# Uncharacterized protein (TGGT1_272520) in Toxoplasma gondii [A0A125YMT7]

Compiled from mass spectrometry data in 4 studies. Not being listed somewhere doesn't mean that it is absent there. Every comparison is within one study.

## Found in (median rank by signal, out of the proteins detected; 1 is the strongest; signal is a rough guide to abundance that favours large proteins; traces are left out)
  tachyzoites — no. 1300 of 4800 (2 studies, 1200 to 1500)
  cultured cells — no. 1000 of 2600 (1 study)

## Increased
  Toxoplasma gondii GT1 tachyzoites purified from infected human foreskin fibroblast cultures | iron depletion (deferoxamine) vs control | 2.4x (n=3)

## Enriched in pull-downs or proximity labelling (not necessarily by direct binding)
  streptavidin pull-downs of biotinylated proteins from Toxoplasma gondii RH tachyzoites | TgTEP-TurboID vs wild type, 30 min biotin | quantified only in TgTEP-TurboID 30 min (n=3)